Zea mays 40S ribosomal protein S18 (A0A1D6GFP8)

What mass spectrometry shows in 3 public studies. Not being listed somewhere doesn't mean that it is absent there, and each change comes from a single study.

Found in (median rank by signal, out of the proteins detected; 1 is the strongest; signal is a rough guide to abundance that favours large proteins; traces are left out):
• root  no. 540 of 960 (1 study)

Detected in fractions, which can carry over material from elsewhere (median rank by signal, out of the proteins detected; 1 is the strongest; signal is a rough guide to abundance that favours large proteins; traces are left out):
• leaf, depleted of abundant proteins  no. 150 of 2100 (1 study)
• root apoplast, apoplastic fluid  no. 300 of 1200 (1 study)